## Oryza sativa MST3 – Sugar transport protein MST3 [Q7EZD7]

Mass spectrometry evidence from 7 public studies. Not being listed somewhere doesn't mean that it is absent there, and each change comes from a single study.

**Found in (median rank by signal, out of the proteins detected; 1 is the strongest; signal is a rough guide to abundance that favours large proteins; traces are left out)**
  leaf (Oryza sativa with Magnaporthe oryzae)  no. 460 of 2300 (1 study)
  leaf  no. 2300 of 6800 (4 studies, 1300 to 4300)
  seedling  no. 2000 of 4200 (1 study)

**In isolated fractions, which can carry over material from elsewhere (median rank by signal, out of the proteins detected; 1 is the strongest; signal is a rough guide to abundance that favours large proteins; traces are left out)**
  etiolated seedling, plasma membrane  no. 330 of 1500 (1 study)
  shoot, extracellular vesicles  no. 1100 of 3900 (1 study)

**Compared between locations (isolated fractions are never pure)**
  Oryza sativa | seed vs leaf | 8.8x lower (n=3)